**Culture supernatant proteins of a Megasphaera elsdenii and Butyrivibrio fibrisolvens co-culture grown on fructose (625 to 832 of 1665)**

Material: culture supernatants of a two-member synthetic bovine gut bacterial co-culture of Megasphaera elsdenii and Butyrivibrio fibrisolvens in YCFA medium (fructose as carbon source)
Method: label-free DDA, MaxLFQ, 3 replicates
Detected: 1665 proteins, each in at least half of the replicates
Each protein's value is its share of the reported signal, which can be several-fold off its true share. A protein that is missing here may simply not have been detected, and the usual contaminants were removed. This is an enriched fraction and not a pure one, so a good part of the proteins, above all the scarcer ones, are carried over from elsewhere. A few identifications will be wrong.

625. SHI53666.1 (F-type H+-transporting ATPase subunit epsilon) from Butyrivibrio fibrisolvens: 0.021%
626. SHI59518.1 (NusB antitermination factor) from Butyrivibrio fibrisolvens: 0.021%
627. SHI38194.1 (beta-1,4-mannooligosaccharide/beta-1,4-mannosyl-N-acetylglucosamine phosphorylase) from Butyrivibrio fibrisolvens: 0.021%
628. SHI90332.1 (protein phosphatase) from Butyrivibrio fibrisolvens: 0.021%
629. SHI23160.1 (hypothetical protein SAMN02745229_02248) from Butyrivibrio fibrisolvens: 0.021%
630. SHI92164.1 (diaminopimelate epimerase) from Butyrivibrio fibrisolvens: 0.021%
631. AVO74527.1 (glutamine--fructose-6-phosphate transaminase (isomerizing)) from Megasphaera elsdenii: 0.021%
632. AVO75332.1 (bifunctional diaminohydroxyphosphoribosylaminopyrimidine deaminase/5-amino-6-(5-phosphoribosylamino)uracil reductase RibD) from Megasphaera elsdenii: 0.021%
633. SHH93445.1 (Glutaredoxin-related protein) from Butyrivibrio fibrisolvens: 0.021%, seen in 2 of 3
634. SHH55478.1 (hypothetical protein SAMN02745229_00656) from Butyrivibrio fibrisolvens: 0.021%
635. SHI31401.1 (UDP-glucuronate 4-epimerase) from Butyrivibrio fibrisolvens: 0.021%
636. AVO73717.1 (IMP dehydrogenase) from Megasphaera elsdenii: 0.021%
637. SHH70512.1 (L-arabinose isomerase) from Butyrivibrio fibrisolvens: 0.021%
638. SHH02806.1 (1,4-alpha-glucan branching enzyme) from Butyrivibrio fibrisolvens: 0.021%
639. SHI38613.1 (haloacid dehalogenase-like hydrolase) from Butyrivibrio fibrisolvens: 0.021%
640. SHI24196.1 (alanine racemase) from Butyrivibrio fibrisolvens: 0.02%
641. SHI24413.1 (3-phosphoshikimate 1-carboxyvinyltransferase) from Butyrivibrio fibrisolvens: 0.02%
642. SHI15130.1 (hypothetical protein SAMN02745229_01676) from Butyrivibrio fibrisolvens: 0.02%
643. SHI23338.1 (RNA-binding protein) from Butyrivibrio fibrisolvens: 0.02%
644. SHH42285.1 (Uncharacterized conserved protein, DUF1015 family) from Butyrivibrio fibrisolvens: 0.02%
645. SHI73318.1 (DNA-binding transcriptional activator of the SARP family) from Butyrivibrio fibrisolvens: 0.02%
646. SHI20810.1 (hypothetical protein SAMN02745229_02092) from Butyrivibrio fibrisolvens: 0.02%
647. SHJ01426.1 (polar amino acid transport system ATP-binding protein) from Butyrivibrio fibrisolvens: 0.02%
648. AVO74233.1 (single-stranded DNA-binding protein) from Megasphaera elsdenii: 0.02%
649. SHH83063.1 (aspartate carbamoyltransferase) from Butyrivibrio fibrisolvens: 0.02%
650. SHH68075.1 (3'-5' exoribonuclease) from Butyrivibrio fibrisolvens: 0.02%
651. AVO74248.1 (branched-chain amino acid aminotransferase) from Megasphaera elsdenii: 0.02%
652. AVO75195.1 (F0F1 ATP synthase subunit beta) from Megasphaera elsdenii: 0.02%
653. SHH84669.1 (NAD(P)H-dependent flavin oxidoreductase YrpB, nitropropane dioxygenase family) from Butyrivibrio fibrisolvens: 0.02%, seen in 2 of 3
654. SHH93594.1 (Predicted acetyltransferase) from Butyrivibrio fibrisolvens: 0.02%
655. SHI20028.1 (branched-chain amino acid transport system ATP-binding protein) from Butyrivibrio fibrisolvens: 0.02%
656. SHH88305.1 (methyl-accepting chemotaxis protein) from Butyrivibrio fibrisolvens: 0.02%
657. SHI24149.1 (hypothetical protein SAMN02745229_02313) from Butyrivibrio fibrisolvens: 0.02%
658. SHI26106.1 (hypothetical protein SAMN02745229_02526) from Butyrivibrio fibrisolvens: 0.02%
659. SHJ07053.1 (hypothetical protein SAMN02745229_04058) from Butyrivibrio fibrisolvens: 0.019%
660. CCC73906.1 (putative uncharacterized protein) from Megasphaera elsdenii: 0.019%
661. AVO75434.1 (class II fumarate hydratase) from Megasphaera elsdenii: 0.019%
662. AVO73670.1 (L-lactate dehydrogenase) from Megasphaera elsdenii: 0.019%
663. SHI35611.1 (multiple sugar transport system substrate-binding protein) from Butyrivibrio fibrisolvens: 0.019%
664. SHI12732.1 (Cellulose biosynthesis protein BcsQ) from Butyrivibrio fibrisolvens: 0.019%
665. SHH12883.1 (oligoendopeptidase F) from Butyrivibrio fibrisolvens: 0.019%
666. SHI03142.1 (Radical SAM superfamily enzyme YgiQ, UPF0313 family) from Butyrivibrio fibrisolvens: 0.019%
667. SHH04764.1 (iron (metal) dependent repressor, DtxR family) from Butyrivibrio fibrisolvens: 0.019%
668. SHH93999.1 (hypothetical protein SAMN02745229_01245) from Butyrivibrio fibrisolvens: 0.019%
669. AVO74547.1 (UDP-N-acetylglucosamine 1-carboxyvinyltransferase) from Megasphaera elsdenii: 0.019%
670. SHI26074.1 (adenosylhomocysteine nucleosidase) from Butyrivibrio fibrisolvens: 0.019%
671. SHI04511.1 (dCMP deaminase) from Butyrivibrio fibrisolvens: 0.019%
672. SHI18440.1 (Enterochelin esterase) from Butyrivibrio fibrisolvens: 0.019%
673. SHI47113.1 (Glycosidase) from Butyrivibrio fibrisolvens: 0.019%
674. SHI56684.1 (chromosome partitioning protein, ParB family) from Butyrivibrio fibrisolvens: 0.018%
675. AVO73877.1 (YggS family pyridoxal phosphate-dependent enzyme) from Megasphaera elsdenii: 0.018%
676. SHI44098.1 (4-diphosphocytidyl-2-C-methyl-D-erythritol kinase) from Butyrivibrio fibrisolvens: 0.018%
677. SHI12672.1 (hypothetical protein SAMN02745229_01552) from Butyrivibrio fibrisolvens: 0.018%
678. SHI77936.1 (F-type H+-transporting ATPase subunit gamma) from Butyrivibrio fibrisolvens: 0.018%
679. AVO75223.1 (porphobilinogen synthase) from Megasphaera elsdenii: 0.018%
680. AVO73567.1 (transcription termination/antitermination protein NusA) from Megasphaera elsdenii: 0.018%
681. SHH48201.1 (uridine phosphorylase) from Butyrivibrio fibrisolvens: 0.018%
682. AVO75467.1 (phosphomethylpyrimidine synthase ThiC) from Megasphaera elsdenii: 0.018%
683. AVO75318.1 (guanylate kinase) from Megasphaera elsdenii: 0.018%
684. AVO73766.1 (ketoacyl-ACP synthase III) from Megasphaera elsdenii: 0.018%
685. SHI29034.1 (methionyl aminopeptidase) from Butyrivibrio fibrisolvens: 0.018%
686. SHI26001.1 (Fe-S cluster assembly protein SufB) from Butyrivibrio fibrisolvens: 0.018%
687. SHI94361.1 (diamine N-acetyltransferase) from Butyrivibrio fibrisolvens: 0.018%
688. SHI61799.1 (glutamate-1-semialdehyde 2,1-aminomutase) from Butyrivibrio fibrisolvens: 0.018%
689. SHI13744.1 (ABC-type glycerol-3-phosphate transport system, substrate-binding protein) from Butyrivibrio fibrisolvens: 0.018%
690. AVO73804.1 (hypothetical protein C6362_01915) from Megasphaera elsdenii: 0.018%
691. SHH69790.1 (ribulose-phosphate 3-epimerase) from Butyrivibrio fibrisolvens: 0.018%
692. SHI15672.1 (transcriptional pleiotropic repressor) from Butyrivibrio fibrisolvens: 0.018%
693. SHI23010.1 (cell division protein ZapA) from Butyrivibrio fibrisolvens: 0.018%
694. SHI29708.1 (alpha-D-xyloside xylohydrolase) from Butyrivibrio fibrisolvens: 0.018%
695. SHI23123.1 (EDD domain protein, DegV family) from Butyrivibrio fibrisolvens: 0.018%
696. SHI25459.1 (N-acetylglutamate kinase) from Butyrivibrio fibrisolvens: 0.018%
697. AVO75064.1 (polyribonucleotide nucleotidyltransferase) from Megasphaera elsdenii: 0.018%
698. AVO74785.1 (UDP-N-acetylmuramoyl-tripeptide--D-alanyl-D-alanine ligase) from Megasphaera elsdenii: 0.018%
699. SHI05094.1 (small subunit ribosomal protein S1) from Butyrivibrio fibrisolvens: 0.018%
700. SHI03775.1 (carbamoyl-phosphate synthase large subunit) from Butyrivibrio fibrisolvens: 0.018%
701. SHH89057.1 (signal peptidase II) from Butyrivibrio fibrisolvens: 0.018%
702. AVO74202.1 (hypothetical protein C6362_04190) from Megasphaera elsdenii: 0.018%
703. SHI56063.1 (DNA gyrase subunit B) from Butyrivibrio fibrisolvens: 0.018%
704. SHI15188.1 (DNA-binding transcriptional regulator, MarR family) from Butyrivibrio fibrisolvens: 0.017%
705. SHI11186.1 (hypothetical protein SAMN02745229_01472) from Butyrivibrio fibrisolvens: 0.017%
706. AVO74211.1 (hydroxyacid dehydrogenase) from Megasphaera elsdenii: 0.017%
707. WP_014017159.1 (aminotransferase class I/II-fold pyridoxal phosphate-dependent enzyme) from Megasphaera elsdenii: 0.017%
708. SHI12888.1 (Respiratory-chain NADH dehydrogenase, subunit) from Butyrivibrio fibrisolvens: 0.017%
709. AVO74075.1 (50S ribosomal protein L10) from Megasphaera elsdenii: 0.017%
710. SHI39594.1 (pyruvate kinase) from Butyrivibrio fibrisolvens: 0.017%
711. SHI22842.1 (3-isopropylmalate/(R)-2-methylmalate dehydratase small subunit) from Butyrivibrio fibrisolvens: 0.017%
712. SHI36110.1 (uncharacterized protein SAMN02745229_02969) from Butyrivibrio fibrisolvens: 0.017%
713. AVO75441.1 (5-(carboxyamino)imidazole ribonucleotide mutase) from Megasphaera elsdenii: 0.017%
714. SHJ03314.1 (hypothetical protein SAMN02745229_04003) from Butyrivibrio fibrisolvens: 0.017%
715. AVO75236.1 (aminopeptidase) from Megasphaera elsdenii: 0.017%
716. SHH41264.1 (DNA-binding response regulator, LytR/AlgR family) from Butyrivibrio fibrisolvens: 0.017%
717. AVO74597.1 (valine--tRNA ligase) from Megasphaera elsdenii: 0.017%
718. SHI26131.1 (UDP-N-acetylglucosamine-N-acetylmuramylpentapeptide N-acetylglucosamine transferase) from Butyrivibrio fibrisolvens: 0.017%
719. SHI24093.1 (SSU ribosomal protein S21P) from Butyrivibrio fibrisolvens: 0.017%
720. AVO74130.1 (cobalt chelatase) from Megasphaera elsdenii: 0.017%, seen in 2 of 3
721. SHI62938.1 (hypothetical protein SAMN02745229_03377) from Butyrivibrio fibrisolvens: 0.017%
722. SHI10847.1 (Threonine dehydrogenase) from Butyrivibrio fibrisolvens: 0.017%
723. AVO75322.1 (methionine adenosyltransferase) from Megasphaera elsdenii: 0.017%
724. SHI11478.1 (Predicted transcriptional regulator) from Butyrivibrio fibrisolvens: 0.017%
725. SHI24501.1 (phenylalanyl-tRNA synthetase beta subunit) from Butyrivibrio fibrisolvens: 0.017%
726. SHI18432.1 (ATPase components of ABC transporters with duplicated ATPase domains) from Butyrivibrio fibrisolvens: 0.017%
727. SHI19994.1 (glucuronate isomerase) from Butyrivibrio fibrisolvens: 0.016%
728. SHI69635.1 (starch phosphorylase) from Butyrivibrio fibrisolvens: 0.016%
729. SHI62044.1 (Protein N-acetyltransferase, RimJ/RimL family) from Butyrivibrio fibrisolvens: 0.016%
730. SHI31071.1 (dTDP-4-amino-4,6-dideoxygalactose transaminase) from Butyrivibrio fibrisolvens: 0.016%
731. AVO75227.1 (flavodoxin family protein) from Megasphaera elsdenii: 0.016%
732. SHI23347.1 (nicotinate-nucleotide adenylyltransferase) from Butyrivibrio fibrisolvens: 0.016%
733. SHH02200.1 (hypothetical protein SAMN02745229_00017) from Butyrivibrio fibrisolvens: 0.016%
734. SHI15358.1 (two-component system, chemotaxis family, sensor kinase CheA) from Butyrivibrio fibrisolvens: 0.016%
735. SHI28380.1 (hypothetical protein SAMN02745229_02751) from Butyrivibrio fibrisolvens: 0.016%
736. SHI11967.1 (protein of unknown function) from Butyrivibrio fibrisolvens: 0.016%
737. AVO74910.1 (ribose 5-phosphate isomerase B) from Megasphaera elsdenii: 0.016%
738. SHI18212.1 (extracellular solute-binding protein, family 3) from Butyrivibrio fibrisolvens: 0.016%
739. SHI59895.1 (transcriptional regulator, ArgR family) from Butyrivibrio fibrisolvens: 0.016%
740. SHI31335.1 (Glycosyltransferase involved in cell wall bisynthesis) from Butyrivibrio fibrisolvens: 0.016%
741. SHH66874.1 (Arginine/lysine/ornithine decarboxylase) from Butyrivibrio fibrisolvens: 0.016%
742. SHH67973.1 (DNA-binding response regulator, OmpR family, contains REC and winged-helix (wHTH) domain) from Butyrivibrio fibrisolvens: 0.016%
743. SHH43026.1 (nicotinate phosphoribosyltransferase) from Butyrivibrio fibrisolvens: 0.016%
744. SHH53993.1 (transcriptional repressor NrdR) from Butyrivibrio fibrisolvens: 0.016%
745. SHI10649.1 (inositol transport system substrate-binding protein) from Butyrivibrio fibrisolvens: 0.016%
746. SHI15375.1 (c-di-GMP-binding flagellar brake protein YcgR, contains PilZNR and PilZ domains) from Butyrivibrio fibrisolvens: 0.016%
747. AVO74508.1 (type I glyceraldehyde-3-phosphate dehydrogenase) from Megasphaera elsdenii: 0.016%
748. SHI20696.1 (thiamine biosynthesis protein ThiI) from Butyrivibrio fibrisolvens: 0.016%
749. SHI25521.1 (Protein of unknown function) from Butyrivibrio fibrisolvens: 0.016%
750. SHH13204.1 (transcription termination factor Rho) from Butyrivibrio fibrisolvens: 0.016%
751. SHH66505.1 (Ribose 5-phosphate isomerase RpiB) from Butyrivibrio fibrisolvens: 0.016%
752. SHJ04735.1 (glutamate-5-semialdehyde dehydrogenase) from Butyrivibrio fibrisolvens: 0.016%
753. SHI23198.1 (ATP phosphoribosyltransferase regulatory subunit) from Butyrivibrio fibrisolvens: 0.016%
754. SHH70364.1 (hypothetical protein SAMN02745229_00875) from Butyrivibrio fibrisolvens: 0.015%
755. SHI18369.1 (simple sugar transport system ATP-binding protein) from Butyrivibrio fibrisolvens: 0.015%
756. SHI56194.1 (DNA polymerase-3 subunit beta) from Butyrivibrio fibrisolvens: 0.015%
757. SHI25432.1 (argininosuccinate synthase) from Butyrivibrio fibrisolvens: 0.015%
758. SHI42133.1 (oligopeptide transport system substrate-binding protein) from Butyrivibrio fibrisolvens: 0.015%
759. SHH52577.1 (flagellar motor switch protein FliN/FliY) from Butyrivibrio fibrisolvens: 0.015%
760. AVO75026.1 (glutamate-5-semialdehyde dehydrogenase) from Megasphaera elsdenii: 0.015%
761. SHI03862.1 (undecaprenyl-phosphate 4-deoxy-4-formamido-L-arabinose transferase) from Butyrivibrio fibrisolvens: 0.015%
762. AVO74298.1 (cysteine synthase A) from Megasphaera elsdenii: 0.015%
763. SHI91550.1 (ABC-2 type transport system ATP-binding protein) from Butyrivibrio fibrisolvens: 0.015%
764. SHI38896.1 (thymidylate synthase) from Butyrivibrio fibrisolvens: 0.015%
765. SHI93465.1 (ABC-type glycerol-3-phosphate transport system, substrate-binding protein) from Butyrivibrio fibrisolvens: 0.015%
766. SHH89259.1 (putative multiple sugar transport system ATP-binding protein) from Butyrivibrio fibrisolvens: 0.015%
767. SHI84609.1 (chemotaxis protein methyltransferase CheR) from Butyrivibrio fibrisolvens: 0.015%
768. SHH94127.1 (transcription termination factor Rho) from Butyrivibrio fibrisolvens: 0.015%
769. SHI39633.1 (methylenetetrahydrofolate dehydrogenase (NADP+) / methenyltetrahydrofolate cyclohydrolase) from Butyrivibrio fibrisolvens: 0.015%
770. SHI10877.1 (hypothetical protein SAMN02745229_01451) from Butyrivibrio fibrisolvens: 0.015%
771. AVO73962.1 (3-phosphoshikimate 1-carboxyvinyltransferase) from Megasphaera elsdenii: 0.015%
772. SHI16014.1 (Uncharacterized membrane protein) from Butyrivibrio fibrisolvens: 0.015%
773. AVO74297.1 (DUF1667 domain-containing protein) from Megasphaera elsdenii: 0.015%
774. SHH68480.1 (galactokinase) from Butyrivibrio fibrisolvens: 0.015%
775. AVO73842.1 (electron transport complex subunit RsxC) from Megasphaera elsdenii: 0.015%, seen in 2 of 3
776. AVO73788.1 (argininosuccinate lyase) from Megasphaera elsdenii: 0.015%
777. SHI17731.1 (Uncharacterized membrane protein) from Butyrivibrio fibrisolvens: 0.015%
778. SHI80624.1 (Methyl-accepting chemotaxis protein) from Butyrivibrio fibrisolvens: 0.015%
779. SHJ03046.1 (tagaturonate reductase) from Butyrivibrio fibrisolvens: 0.015%
780. AVO74803.1 (phenylalanine--tRNA ligase subunit alpha) from Megasphaera elsdenii: 0.015%
781. AVO75530.1 (ATP-dependent protease ATPase subunit HslU) from Megasphaera elsdenii: 0.015%
782. SHI97349.1 (hypothetical protein SAMN02745229_03920) from Butyrivibrio fibrisolvens: 0.015%, seen in 2 of 3
783. AVO74804.1 (phenylalanine--tRNA ligase subunit beta) from Megasphaera elsdenii: 0.015%
784. SHI92754.1 (4-alpha-glucanotransferase) from Butyrivibrio fibrisolvens: 0.014%
785. SHI38796.1 (dihydrofolate reductase) from Butyrivibrio fibrisolvens: 0.014%
786. SHI84974.1 (electron transport complex, RnfABCDGE type, B subunit) from Butyrivibrio fibrisolvens: 0.014%
787. SHH14493.1 (hypothetical protein SAMN02745229_00347) from Butyrivibrio fibrisolvens: 0.014%
788. SHI32701.1 (radical SAM additional 4Fe4S-binding SPASM domain-containing protein) from Butyrivibrio fibrisolvens: 0.014%
789. SHI92712.1 (ribokinase) from Butyrivibrio fibrisolvens: 0.014%, seen in 2 of 3
790. AVO75331.1 (ribulose-phosphate 3-epimerase) from Megasphaera elsdenii: 0.014%
791. SHI43585.1 (aconitate hydratase) from Butyrivibrio fibrisolvens: 0.014%
792. SHI69501.1 (SCP-2 sterol transfer family protein) from Butyrivibrio fibrisolvens: 0.014%
793. SHI56726.1 (Protein of unknown function) from Butyrivibrio fibrisolvens: 0.014%
794. SHH85822.1 (Lysophospholipase L1) from Butyrivibrio fibrisolvens: 0.014%
795. SHH88436.1 (protein of unknown function) from Butyrivibrio fibrisolvens: 0.014%
796. SHH12656.1 (oligoendopeptidase, M3 family) from Butyrivibrio fibrisolvens: 0.014%
797. SHI71044.1 (methylthioribose-1-phosphate isomerase) from Butyrivibrio fibrisolvens: 0.014%
798. AVO74998.1 (Nif3-like dinuclear metal center hexameric protein) from Megasphaera elsdenii: 0.014%
799. SHI40302.1 (protein CcmA, bactofilin family) from Butyrivibrio fibrisolvens: 0.014%
800. SHI36343.1 (RNA methyltransferase, TrmH family) from Butyrivibrio fibrisolvens: 0.014%
801. SHH82864.1 (DNA-directed RNA polymerase, subunit RPC12/RpoP, contains C4-type Zn-finger) from Butyrivibrio fibrisolvens: 0.014%
802. AVO75229.1 (phosphogluconate dehydrogenase (NADP(+)-dependent, decarboxylating)) from Megasphaera elsdenii: 0.014%
803. SHI04569.1 (L-threonylcarbamoyladenylate synthase) from Butyrivibrio fibrisolvens: 0.014%
804. SHI17719.1 (histidinol-phosphate aminotransferase) from Butyrivibrio fibrisolvens: 0.014%
805. SHI53463.1 (F-type H+-transporting ATPase subunit delta) from Butyrivibrio fibrisolvens: 0.014%
806. SHI15765.1 (fructuronate reductase) from Butyrivibrio fibrisolvens: 0.014%
807. SHI24452.1 (indolepyruvate ferredoxin oxidoreductase alpha subunit) from Butyrivibrio fibrisolvens: 0.014%
808. AVO75119.1 (glycogen synthase GlgA) from Megasphaera elsdenii: 0.014%
809. SHI93694.1 (hypothetical protein SAMN02745229_03863) from Butyrivibrio fibrisolvens: 0.014%
810. AVO75284.1 (UMP kinase) from Megasphaera elsdenii: 0.014%
811. AVO73785.1 (acyl-ACP--UDP-N-acetylglucosamine O-acyltransferase) from Megasphaera elsdenii: 0.014%
812. SHI22471.1 (L-glyceraldehyde 3-phosphate reductase) from Butyrivibrio fibrisolvens: 0.014%
813. SHI47303.1 (phosphoribosylformylglycinamidine synthase) from Butyrivibrio fibrisolvens: 0.014%
814. SHH82946.1 (anthranilate synthase component 2) from Butyrivibrio fibrisolvens: 0.014%
815. SHH12756.1 (oligopeptide transport system ATP-binding protein) from Butyrivibrio fibrisolvens: 0.014%
816. SHI20855.1 (hypothetical protein SAMN02745229_02096) from Butyrivibrio fibrisolvens: 0.014%
817. SHI11899.1 (uridine kinase) from Butyrivibrio fibrisolvens: 0.013%
818. SHI38938.1 (metallo-beta-lactamase family protein) from Butyrivibrio fibrisolvens: 0.013%
819. SHI13788.1 (hypothetical protein SAMN02745229_01646) from Butyrivibrio fibrisolvens: 0.013%
820. SHH88629.1 (peptidase T) from Butyrivibrio fibrisolvens: 0.013%
821. AVO74983.1 (NAD(+) synthase) from Megasphaera elsdenii: 0.013%
822. AVO74484.1 (orotidine-5'-phosphate decarboxylase) from Megasphaera elsdenii: 0.013%
823. SHI13875.1 (CTP synthase) from Butyrivibrio fibrisolvens: 0.013%
824. SHI82355.1 (Predicted phospholipase, patatin/cPLA2 family) from Butyrivibrio fibrisolvens: 0.013%
825. SHI59001.1 (translation initiation factor IF-2) from Butyrivibrio fibrisolvens: 0.013%
826. SHH88205.1 (dUTP pyrophosphatase) from Butyrivibrio fibrisolvens: 0.013%
827. SHI28598.1 (methyl-accepting chemotaxis protein) from Butyrivibrio fibrisolvens: 0.013%
828. AVO73844.1 (CTP synthase) from Megasphaera elsdenii: 0.013%
829. SHI46573.1 (phosphoribosylglycinamide formyltransferase-1) from Butyrivibrio fibrisolvens: 0.013%
830. AVO75346.1 (S-methyl-5'-thioadenosine phosphorylase) from Megasphaera elsdenii: 0.013%
831. SHI23062.1 (Uncharacterized spore protein YtfJ) from Butyrivibrio fibrisolvens: 0.013%
832. SHH02883.1 (acetolactate synthase, large subunit) from Butyrivibrio fibrisolvens: 0.013%